Title: Arabidopsis thaliana Proline dehydrogenase 1, mitochondrial (POX1) [P92983]

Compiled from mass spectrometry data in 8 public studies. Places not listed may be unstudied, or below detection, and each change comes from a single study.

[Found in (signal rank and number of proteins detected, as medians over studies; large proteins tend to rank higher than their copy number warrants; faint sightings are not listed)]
- root  no. 3100 of 7300 (2 studies, 2700 to 3500)
- seedling  no. 3900 of 6300 (3 studies, 3300 to 4400)

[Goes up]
- 48 h phosphate resupply vs continued phosphate starvation — roots of Arabidopsis thaliana seedlings — 5x (n=4)
- ctu2 mutant vs wild type — roots of 15-day-old Arabidopsis thaliana seedlings — 2x (n=6)
- carbon starvation vs control with carbon — Arabidopsis thaliana Col-0 plants — 7.8x (n=4)
- carbon starvation vs control with carbon, in atg5 knockout — Arabidopsis thaliana plants — quantified only in atg5 carbon starvation (n=4)
- carbon starvation vs control with carbon, in atg8 nine-gene mutant — Arabidopsis thaliana plants — quantified only in atg8 carbon starvation (n=4)

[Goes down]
- 300 mM mannitol vs control, 3 h — roots of Arabidopsis thaliana Col-0 seedlings — 2.4x (n=4)
- nitrogen starvation vs control with nitrogen — Arabidopsis thaliana Col-0 plants — 2.8x (n=4)

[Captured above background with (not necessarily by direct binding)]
- AHA-labelled click enrichment vs no-AHA control — click-enriched newly synthesized proteins from Arabidopsis thaliana seedlings — 9x (n=4)